Chlorocebus sabaeus USP47 – Ubiquitin specific peptidase 47

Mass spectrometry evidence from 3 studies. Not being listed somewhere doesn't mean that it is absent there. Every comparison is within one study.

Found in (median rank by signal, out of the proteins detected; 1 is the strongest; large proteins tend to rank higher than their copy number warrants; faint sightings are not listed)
COS-7 cells; no. 3000 of 7900 (1 study)
Vero E6 cells (Chlorocebus sabaeus with Severe acute respiratory syndrome coronavirus 2); no. 3000 of 6100 (1 study)
Vero E6 cells; no. 3000 of 5100 (2 studies, 2700 to 3300)